# Arabidopsis thaliana PUX3, Plant UBX domain-containing protein 3

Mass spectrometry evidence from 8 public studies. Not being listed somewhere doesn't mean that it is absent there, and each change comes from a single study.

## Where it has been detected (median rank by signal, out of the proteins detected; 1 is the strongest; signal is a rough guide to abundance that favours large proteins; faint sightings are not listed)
- whole plant [no. 3700 of 8500 (2 studies, 3000 to 4400)]
- cultured cells [no. 2400 of 3500 (1 study)]
- seedling [no. 3300 of 6000 (4 studies, 980 to 4100)]

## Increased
- Arabidopsis thaliana suspension cell cultures | phosphate vs phosphite | 1.5× (n=4)
- seedlings of Arabidopsis thaliana Col-0 | 150 mM NaCl for 2 days vs untreated, in Col-0 | 2.3× (n=3)
- Arabidopsis thaliana Col-0 plants | nitrogen starvation vs control with nitrogen | 1.6× (n=4)

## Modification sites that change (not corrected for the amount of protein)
- S33 phosphorylation (Q9SUG6): Arabidopsis thaliana suspension cell cultures | phosphite vs phosphate-starved | 2.6× lower (n=3)
- S35 phosphorylation (Q9SUG6): Arabidopsis thaliana suspension cell cultures | phosphite vs phosphate-starved | 2.8× lower (n=3)
- S37 phosphorylation (Q9SUG6): Arabidopsis thaliana suspension cell cultures | phosphite vs phosphate-starved | 2.8× lower (n=3)
- Y43 phosphorylation (Q9SUG6): Arabidopsis thaliana suspension cell cultures | phosphate vs phosphate-starved | 6.7× lower (n=4)